**Akap17b (A kinase (PRKA) anchor protein 17B), Rattus norvegicus**

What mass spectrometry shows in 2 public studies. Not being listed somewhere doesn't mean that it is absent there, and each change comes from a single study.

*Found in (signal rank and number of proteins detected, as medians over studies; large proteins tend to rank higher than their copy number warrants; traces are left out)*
* cultured neuronal cells	rank 670 of 6300 (1 study)

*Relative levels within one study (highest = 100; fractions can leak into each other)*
* fractions of INS-1E cells: nucleus 100, whole 7

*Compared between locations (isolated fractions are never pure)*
* Rattus norvegicus INS-1E cells; nucleus vs total lysate: 13x higher (n=3)